== Drosophila melanogaster Nuak (Nuak1 ortholog, isoform M) ==

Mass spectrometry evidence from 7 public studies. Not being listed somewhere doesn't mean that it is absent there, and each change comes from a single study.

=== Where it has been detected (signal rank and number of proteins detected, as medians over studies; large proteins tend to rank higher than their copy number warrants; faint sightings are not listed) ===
female reproductive tract; no. 880 of 1700 (1 study)
testis; no. 1800 of 5700 (1 study)
flight muscle; no. 1300 of 2200 (1 study)
prepupa; no. 2600 of 6900 (1 study)
larva; no. 2400 of 5100 (2 studies, 2200 to 2600)

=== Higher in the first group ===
P. entomophila infection (16 h) vs uninfected [dissected guts of adult female Drosophila melanogaster]: 1.8× (n=5)
salm knockdown vs wild type [indirect flight muscles of adult Drosophila melanogaster]: 1.8× (n=2)